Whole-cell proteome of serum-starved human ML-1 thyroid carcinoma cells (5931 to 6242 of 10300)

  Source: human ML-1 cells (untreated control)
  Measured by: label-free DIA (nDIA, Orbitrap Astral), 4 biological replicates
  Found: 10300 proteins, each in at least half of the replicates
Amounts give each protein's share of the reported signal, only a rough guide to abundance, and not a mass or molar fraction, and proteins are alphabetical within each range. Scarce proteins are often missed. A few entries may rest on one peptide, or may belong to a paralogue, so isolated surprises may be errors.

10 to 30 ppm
  ABHD4 (Lyso)-N-acylphosphatidylethanolamine lipase
  ABHD5 1-acylglycerol-3-phosphate O-acyltransferase ABHD5
  ABHD6 Monoacylglycerol lipase ABHD6
  ABL1 Tyrosine-protein kinase ABL1
  ABL2 Tyrosine-protein kinase ABL2
  ACAD11 Acyl-CoA dehydrogenase family member 11
  ACP5 Tartrate-resistant acid phosphatase type 5
  ACSM5 Acyl-coenzyme A synthetase ACSM5, mitochondrial
  ACTR6 Actin-related protein 6
  ADAP2 Arf-GAP with dual PH domain-containing protein 2
  ADCY6 Adenylate cyclase type 6
  ALDH1A3 Retinaldehyde dehydrogenase 3
  ALOX12B Arachidonate 12-lipoxygenase, 12R-type
  AMACR Alpha-methylacyl-CoA racemase
  AMBRA1 Activating molecule in BECN1-regulated autophagy protein 1
  AMZ2 Archaemetzincin-2
  ANGEL2 Protein angel homolog 2
  ANKH Mineralization regulator ANKH
  ANKRD54 Ankyrin repeat domain-containing protein 54
  APBB1 Amyloid beta precursor protein binding family B member 1
  APH1A Gamma-secretase subunit APH-1A
  APOBEC3B DNA dC->dU-editing enzyme APOBEC-3B
  ARFRP1 ADP-ribosylation factor-related protein 1
  ARRB2 Beta-arrestin-2
  ATR Serine/threonine-protein kinase ATR
  BAIAP2L2 BAR/IMD domain-containing adapter protein 2-like 2
  BCAR3 Breast cancer anti-estrogen resistance protein 3
  BCL9L B-cell CLL/lymphoma 9-like protein
  BLTP3B Bridge-like lipid transfer protein family member 3B
  BUB1B Mitotic checkpoint serine/threonine-protein kinase BUB1 beta
  C6orf120 UPF0669 protein C6orf120
  C8orf34 Uncharacterized protein C8orf34
  CAMKK2 Calcium/calmodulin-dependent protein kinase kinase 2
  CAMLG Guided entry of tail-anchored proteins factor CAMLG
  CAMSAP1 Calmodulin-regulated spectrin-associated protein 1
  CASP1 Caspase-1
  CASP2 Caspase-2
  CBLL1 E3 ubiquitin-protein ligase Hakai
  CCDC186 Coiled-coil domain-containing protein 186
  CCDC91 Coiled-coil domain-containing protein 91
  CCN2 CCN family member 2
  CCNA2 Cyclin-A2
  CCNY Cyclin-Y
  CDC45 Cell division control protein 45 homolog
  CEBPB CCAAT/enhancer-binding protein beta
  CEP55 Centrosomal protein of 55 kDa
  CFH Complement factor H
  CHPF Chondroitin sulfate synthase 2
  CKAP2 Cytoskeleton-associated protein 2
  COBLL1 Cordon-bleu protein-like 1
  COL9A1 Collagen alpha-1(IX) chain
  COX16 Cytochrome c oxidase assembly protein COX16 homolog, mitochondrial
  CPA4 Carboxypeptidase A4
  CPNE2 Copine-2
  CRLF1 Cytokine receptor-like factor 1
  CTNNAL1 Alpha-catulin
  CXCL8 Interleukin-8
  CXXC1 CXXC-type zinc finger protein 1
  CYP24A1 1,25-dihydroxyvitamin D(3) 24-hydroxylase, mitochondrial
  DCP2 m7GpppN-mRNA hydrolase
  DDX60L Probable ATP-dependent RNA helicase DDX60-like
  DENND4A C-myc promoter-binding protein
  DFFB DNA fragmentation factor subunit beta
  DGLUCY D-glutamate cyclase, mitochondrial
  DHX32 Putative pre-mRNA-splicing factor ATP-dependent RNA helicase DHX32
  DMAC2 Distal membrane-arm assembly complex protein 2
  DMXL2 DmX-like protein 2
  DOCK10 Dedicator of cytokinesis protein 10
  DOP1B Protein DOP1B
  DSN1 Kinetochore-associated protein DSN1 homolog
  DSTYK Dual serine/threonine and tyrosine protein kinase
  DUS1L tRNA-dihydrouridine(16/17) synthase [NAD(P)(+)]-like
  DVL3 Segment polarity protein dishevelled homolog DVL-3
  DYM Dymeclin
  EEF2K Eukaryotic elongation factor 2 kinase
  EHMT1 Histone-lysine N-methyltransferase EHMT1
  EIF1AD Probable RNA-binding protein EIF1AD
  EIF1AX Eukaryotic translation initiation factor 1A, X-chromosomal
  EIF4ENIF1 Eukaryotic translation initiation factor 4E transporter
  ELP4 Elongator complex protein 4
  ELP5 Elongator complex protein 5
  EMP3 Epithelial membrane protein 3
  ENPP1 Ectonucleotide pyrophosphatase/phosphodiesterase family member 1
  EPG5 Ectopic P granules protein 5 homolog
  ETNK1 Ethanolamine kinase 1
  EXT2 Exostosin-2
  FASTKD1 FAST kinase domain-containing protein 1, mitochondrial
  FASTKD3 FAST kinase domain-containing protein 3, mitochondrial
  FBXL8 F-box/LRR-repeat protein 8
  FBXO21 F-box only protein 21
  FBXO30 F-box only protein 30
  FHIP2B FHF complex subunit HOOK-interacting protein 2B
  FNBP1 Formin-binding protein 1
  FOLR1 Folate receptor alpha
  FOXP1 Forkhead box protein P1
  GABPB2 GA-binding protein subunit beta-2
  GCAT 2-amino-3-ketobutyrate coenzyme A ligase, mitochondrial
  GID4 Glucose-induced degradation protein 4 homolog
  GIGYF1 GRB10-interacting GYF protein 1
  GINS1 DNA replication complex GINS protein PSF1
  GNG7 Guanine nucleotide-binding protein G(I)/G(S)/G(O) subunit gamma-7
  GPAM Glycerol-3-phosphate acyltransferase 1, mitochondrial
  GPS2 G protein pathway suppressor 2
  GRAMD2B GRAM domain-containing protein 2B
  GTF2A2 Transcription initiation factor IIA subunit 2
  HSPB6 Heat shock protein beta-6
  IGSF3 Immunoglobulin superfamily member 3
  INO80 Chromatin-remodeling ATPase INO80
  INO80C INO80 complex subunit C
  IRS1 Insulin receptor substrate 1
  ISG20 Interferon-stimulated gene 20 kDa protein
  ITGB2 Integrin beta-2
  JUND Transcription factor JunD
  KAT5 Histone acetyltransferase KAT5
  KAT8 Histone acetyltransferase KAT8
  KCTD10 BTB/POZ domain-containing adapter for CUL3-mediated RhoA degradation protein 3
  KCTD12 BTB/POZ domain-containing protein KCTD12
  KCTD15 BTB/POZ domain-containing protein KCTD15
  KLHL11 Kelch-like protein 11
  KMT2A Histone-lysine N-methyltransferase 2A
  KMT2D Histone-lysine N-methyltransferase 2D
  KNSTRN Small kinetochore-associated protein
  KRT10 Keratin, type I cytoskeletal 10
  KRT13 Keratin, type I cytoskeletal 13
  KYAT1 Kynurenine--oxoglutarate transaminase 1
  LINGO3 Leucine-rich repeat and immunoglobulin-like domain-containing nogo receptor-interacting protein 3
  LIX1L LIX1-like protein
  LMBRD2 G-protein coupled receptor-associated protein LMBRD2
  LNX1 E3 ubiquitin-protein ligase LNX
  LOXL2 Lysyl oxidase homolog 2
  LRCH4 Leucine-rich repeat and calponin homology domain-containing protein 4
  LRIF1 Ligand-dependent nuclear receptor-interacting factor 1
  MAGED4 Melanoma-associated antigen D4
  MALSU1 Mitochondrial assembly of ribosomal large subunit protein 1
  MAP2K7 Dual specificity mitogen-activated protein kinase kinase 7
  MAPK12 Mitogen-activated protein kinase 12
  MAST2 Microtubule-associated serine/threonine-protein kinase 2
  MCEE Methylmalonyl-CoA epimerase, mitochondrial
  ME3 NADP-dependent malic enzyme, mitochondrial
  MED11 Mediator of RNA polymerase II transcription subunit 11
  MED13 Mediator of RNA polymerase II transcription subunit 13
  MED29 Mediator of RNA polymerase II transcription subunit 29
  MED8 Mediator of RNA polymerase II transcription subunit 8
  MED9 Mediator of RNA polymerase II transcription subunit 9
  MEST Mesoderm-specific transcript homolog protein
  MEX3D RNA-binding protein MEX3D
  MFSD5 Molybdate-anion transporter
  MINDY3 Ubiquitin carboxyl-terminal hydrolase MINDY-3
  MRM1 rRNA methyltransferase 1, mitochondrial
  MRPL35 Large ribosomal subunit protein bL35m
  MRPL51 Large ribosomal subunit protein mL51
  MRPS18C Small ribosomal subunit protein bS18m
  MRPS21 Small ribosomal subunit protein bS21m
  MT-CO3 Cytochrome c oxidase subunit 3
  MTCL2 Microtubule cross-linking factor 2
  MTMR10 Myotubularin-related protein 10
  MTNAP1 Mitochondrial nucleoid-associated protein 1
  MTSS2 Protein MTSS 2
  MYO5C Unconventional myosin-Vc
  MZT2A Mitotic-spindle organizing protein 2A
  NAAA N-acylethanolamine-hydrolyzing acid amidase
  NABP2 SOSS complex subunit B1
  NACAD NAC-alpha domain-containing protein 1
  NCOA4 Nuclear receptor coactivator 4
  NDC80 Kinetochore protein NDC80 homolog
  NDUFAF6 NADH dehydrogenase (ubiquinone) complex I, assembly factor 6
  NDUFC1 NADH dehydrogenase [ubiquinone] 1 subunit C1, mitochondrial
  NFIB Nuclear factor 1 B-type
  NGRN Neugrin
  NME6 Nucleoside diphosphate kinase 6
  NOMO1 BOS complex subunit NOMO1
  NOVA1 RNA-binding protein Nova-1
  NSMAF Protein FAN
  NSMCE2 E3 SUMO-protein ligase NSE2
  NSRP1 Nuclear speckle splicing regulatory protein 1
  NSUN6 tRNA (cytosine(72)-C(5))-methyltransferase NSUN6
  NTAN1 Protein N-terminal asparagine amidohydrolase
  OCC1 Overexpressed in colon carcinoma 1 protein
  ORC6 Origin recognition complex subunit 6
  OSBPL1A Oxysterol-binding protein-related protein 1
  OXNAD1 Oxidoreductase NAD-binding domain-containing protein 1
  PACS2 Phosphofurin acidic cluster sorting protein 2
  PARP2 Poly [ADP-ribose] polymerase 2
  PAX2 Paired box protein Pax-2
  PBX2 Pre-B-cell leukemia transcription factor 2
  PCDHGC3 Protocadherin gamma-C3
  PCGF6 Polycomb group RING finger protein 6
  PDE5A cGMP-specific 3',5'-cyclic phosphodiesterase
  PDLIM3 PDZ and LIM domain protein 3
  PEX13 Peroxisomal membrane protein PEX13
  PGK2 Phosphoglycerate kinase 2
  PHLDA2 Pleckstrin homology-like domain family A member 2
  PIK3CA Phosphatidylinositol 4,5-bisphosphate 3-kinase catalytic subunit alpha isoform
  PIK3CB Phosphatidylinositol 4,5-bisphosphate 3-kinase catalytic subunit beta isoform
  PINX1 PIN2/TERF1-interacting telomerase inhibitor 1
  PKD2 Polycystin-2
  PLCG2 1-phosphatidylinositol 4,5-bisphosphate phosphodiesterase gamma-2
  PLXND1 Plexin-D1
  PNPLA2 Patatin-like phospholipase domain-containing protein 2
  POLR2J DNA-directed RNA polymerase II subunit RPB11-a
  POMGNT2 Protein O-linked-mannose beta-1,4-N-acetylglucosaminyltransferase 2
  PRDM10 PR domain zinc finger protein 10
  PRKCZ Protein kinase C zeta type
  PRMT7 Protein arginine N-methyltransferase 7
  PRR14 Proline-rich protein 14
  PTPRS Receptor-type tyrosine-protein phosphatase S
  PUS7L Pseudouridylate synthase PUS7L
  PYGO2 Pygopus homolog 2
  RAB5IF GEL complex subunit OPTI
  RABL2A Rab-like protein 2A
  RAD9A Cell cycle checkpoint control protein RAD9A
  RASSF5 Ras association domain-containing protein 5
  RBM45 RNA-binding protein 45
  RBM6 RNA-binding protein 6
  REPIN1 DNA-binding protein REPIN1
  RHOF Rho-related GTP-binding protein RhoF
  RILP Rab-interacting lysosomal protein
  RIPK2 Receptor-interacting serine/threonine-protein kinase 2
  RNASEH2B Ribonuclease H2 subunit B
  RNASEH2C Ribonuclease H2 subunit C
  RRAGA Ras-related GTP-binding protein A
  RSBN1 Lysine-specific demethylase 9
  RTL8A Retrotransposon Gag-like protein 8A
  SCEL Sciellin
  SDHAF2 Succinate dehydrogenase assembly factor 2, mitochondrial
  SEC14L4 SEC14-like protein 4
  SENP8 Sentrin-specific protease 8
  SEPTIN5 Septin-5
  SERINC1 Serine incorporator 1
  SH2B1 SH2B adapter protein 1
  SIRT5 NAD-dependent protein deacylase sirtuin-5, mitochondrial
  SLC15A4 Solute carrier family 15 member 4
  SLC16A7 Monocarboxylate transporter 2
  SLC17A5 Sialin
  SLC25A16 Solute carrier family 25 member 16
  SLC25A23 Mitochondrial adenyl nucleotide antiporter SLC25A23
  SLC25A44 Solute carrier family 25 member 44
  SLC2A10 Solute carrier family 2, facilitated glucose transporter member 10
  SLC30A6 Zinc transporter 6
  SLC35A2 UDP-galactose translocator
  SLC39A11 Zinc transporter ZIP11
  SLMAP Sarcolemmal membrane-associated protein
  SMDT1 Essential MCU regulator, mitochondrial
  SMIM12 Small integral membrane protein 12
  SMPD1 Sphingomyelin phosphodiesterase
  SORCS2 VPS10 domain-containing receptor SorCS2
  SORL1 Sortilin-related receptor
  SOWAHC Ankyrin repeat domain-containing protein SOWAHC
  SPECC1 Cytospin-B
  SPIRE1 Protein spire homolog 1
  SRF Serum response factor
  SULT1A3/SULT1A4 Sulfotransferase 1A3
  SYTL1 Synaptotagmin-like protein 1
  TADA1 Transcriptional adapter 1
  TAF12 Transcription initiation factor TFIID subunit 12
  TAF1L Transcription initiation factor TFIID subunit 1-like
  TAF4 Transcription initiation factor TFIID subunit 4
  TAF6 Transcription initiation factor TFIID subunit 6
  TANGO6 Transport and Golgi organization protein 6 homolog
  TAPT1 Transmembrane anterior posterior transformation protein 1 homolog
  TATDN3 Deoxyribonuclease TATDN3
  TBC1D10C Carabin
  TBC1D2B TBC1 domain family member 2B
  TENT2 Poly(A) RNA polymerase GLD2
  THEMIS2 Protein THEMIS2
  TIMELESS Protein timeless homolog
  TIMP2 Metalloproteinase inhibitor 2
  TM2D3 TM2 domain-containing protein 3
  TMEM100 Transmembrane protein 100
  TMEM164 Transmembrane protein 164
  TMEM168 Transmembrane protein 168
  TMEM256 Transmembrane protein 256
  TMEM68 DGAT1/2-independent enzyme synthesizing storage lipids
  TNRC6C Trinucleotide repeat-containing gene 6C protein
  TRAPPC2/TRAPPC2B Trafficking protein particle complex subunit 2
  TRIT1 tRNA dimethylallyltransferase
  TRPT1 tRNA 2'-phosphotransferase 1
  TSPAN15 Tetraspanin-15
  TSR2 Pre-rRNA-processing protein TSR2 homolog
  TTYH3 Protein tweety homolog 3
  TYSND1 Peroxisomal leader peptide-processing protease
  UBB/UBC Polyubiquitin-B
  UBE2B Ubiquitin-conjugating enzyme E2 B
  UBIAD1 UbiA prenyltransferase domain-containing protein 1
  UBR3 E3 ubiquitin-protein ligase UBR3
  ULK3 Serine/threonine-protein kinase ULK3
  UQCC6 Ubiquinol-cytochrome c reductase complex assembly factor 6
  URGCP Up-regulator of cell proliferation
  USP25 Ubiquitin carboxyl-terminal hydrolase 25
  USP32 Ubiquitin carboxyl-terminal hydrolase 32
  USP46 Ubiquitin carboxyl-terminal hydrolase 46
  UTP23 rRNA-processing protein UTP23 homolog
  VANGL2 Vang-like protein 2
  VARS2 Valine--tRNA ligase, mitochondrial
  VPS13B Intermembrane lipid transfer protein VPS13B
  WASHC2C WASH complex subunit 2C
  WDR45 WD repeat domain phosphoinositide-interacting protein 4
  WWC3 Protein WWC3
  YAF2 YY1-associated factor 2
  ZBTB8OS Protein archease
  ZCCHC12 Zinc finger CCHC domain-containing protein 12
  ZCRB1 Zinc finger CCHC-type and RNA-binding motif-containing protein 1
  ZDHHC13 Palmitoyltransferase ZDHHC13
  ZFYVE1 Zinc finger FYVE domain-containing protein 1
  ZFYVE9 Zinc finger FYVE domain-containing protein 9
  ZGPAT Zinc finger CCCH-type with G patch domain-containing protein
  ZNF148 Zinc finger protein 148
  ZNF428 Zinc finger protein 428
  ZNF432 Zinc finger protein 432
  ZNF512B Zinc finger protein 512B
  ZNF787 Zinc finger protein 787
  ZNF813 Zinc finger protein 813